**PC 20:1_20:1**

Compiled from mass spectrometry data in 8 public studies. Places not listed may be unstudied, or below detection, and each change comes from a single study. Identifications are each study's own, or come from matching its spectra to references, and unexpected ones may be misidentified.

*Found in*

basal ganglia (Mus musculus) | 2 studies
cerebellum (Mus musculus) | 2 studies
hippocampus (Mus musculus) | 2 studies
hypothalamus (Mus musculus) | 2 studies
medulla (Mus musculus) | 2 studies
midbrain (Mus musculus) | 2 studies
pons (Mus musculus) | 2 studies
thalamus (Mus musculus) | 2 studies
blood plasma (Homo sapiens) | 1 study
superior frontal grey matter (Homo sapiens) | 1 study
superior frontal white matter (Homo sapiens) | 1 study
superior parietal grey matter (Homo sapiens) | 1 study
superior parietal white matter (Homo sapiens) | 1 study
HCT116 spheroids (Homo sapiens) | 1 study
HT-29 spheroids (Homo sapiens) | 1 study
PANC-1 cells (Homo sapiens) | 1 study
brain (Mus musculus) | 1 study
cerebral cortex (Mus musculus) | 1 study
olfactory bulb (Mus musculus) | 1 study

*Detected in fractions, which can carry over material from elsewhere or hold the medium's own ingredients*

skeletal muscle, mitochondria (Mus musculus) | 1 study

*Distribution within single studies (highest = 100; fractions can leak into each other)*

Mus musculus: medulla 100, pons 91, thalamus 76, cerebellum 59, down to olfactory bulb 17

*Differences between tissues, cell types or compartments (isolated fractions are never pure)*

cerebellum vs cerebral cortex — brain regions of 92-week-old wild-type C57BL/6N mice — 1.6x higher (n=16)